# DNAJC2 DnaJ heat shock protein family (Hsp40) member C2 in Chlorocebus sabaeus

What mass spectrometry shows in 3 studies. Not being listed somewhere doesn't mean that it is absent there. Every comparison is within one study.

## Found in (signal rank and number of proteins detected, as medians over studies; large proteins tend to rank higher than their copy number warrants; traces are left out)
* COS-7 cells | no. 2000 of 7900 (1 study)
* Vero E6 cells (Chlorocebus sabaeus with Severe acute respiratory syndrome coronavirus 2) | no. 2100 of 5200 (2 studies, 620 to 3600)
* Vero E6 cells | no. 2200 of 5100 (2 studies, 590 to 3800)